Homo sapiens Beta-1,3-N-acetylglucosaminyltransferase manic fringe (MFNG)

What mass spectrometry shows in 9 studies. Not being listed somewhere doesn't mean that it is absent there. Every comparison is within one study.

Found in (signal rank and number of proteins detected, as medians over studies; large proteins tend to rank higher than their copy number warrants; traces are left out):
carotid atherosclerotic plaque; no. 2800 of 4400 (1 study)
CD4+ T cells; no. 4200 of 7700 (1 study)
NCI-H929 cells; no. 5100 of 8500 (1 study)
JJN-3 cells; no. 5500 of 8400 (1 study)

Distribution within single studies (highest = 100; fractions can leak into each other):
ALL-PO cells 100, MN-60 cells 84, P12-ICHIKAWA cells 77, Kasumi-2 cells 74, down to COG-LL-394h cells 19

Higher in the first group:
day 3 of neuronal differentiation vs undifferentiated iPSCs — human KOLF2.1J iPSCs differentiated into neurons in culture — 230-fold (n=5)
day 7 of neuronal differentiation vs undifferentiated iPSCs — human KOLF2.1J iPSCs differentiated into neurons in culture — 75-fold (n=5)
EZH2 inhibitor vs DMSO — human OCI-Ly18 diffuse large B cell lymphoma cells — 1.7-fold (n=4)
DOT1L inhibitor plus EZH2 inhibitor vs DMSO — human OCI-Ly18 diffuse large B cell lymphoma cells — 1.7-fold (n=4)
EZH2 inhibitor vs DMSO — human OCI-Ly8 diffuse large B cell lymphoma cells — 2-fold (n=4)
DOT1L inhibitor plus EZH2 inhibitor vs DMSO — human OCI-Ly8 diffuse large B cell lymphoma cells — 2.4-fold (n=4)
EZH2 inhibitor vs DMSO — human SU-DHL-6 diffuse large B cell lymphoma cells — 1.5-fold (n=4)

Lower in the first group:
late basophilic stage vs proerythroblast/early basophilic stage — FACS-sorted erythroid cells from in vitro differentiation of human CD34+ hematopoietic stem and progenitor cells — 2.1-fold (n=4)
14 days on 2D polystyrene vs day 0 — CD34-positive hematopoietic stem cells from mobilized peripheral blood of healthy donors, expanded in vitro — 1.7-fold (n=4)
14 days on 3D PDMS scaffolds vs day 0 — CD34-positive hematopoietic stem cells from mobilized peripheral blood of healthy donors, expanded in vitro — 2.2-fold (n=4)
1000 nM PTN vs untreated — human iPSC-derived microglia-like cells — 1.8-fold (n=4)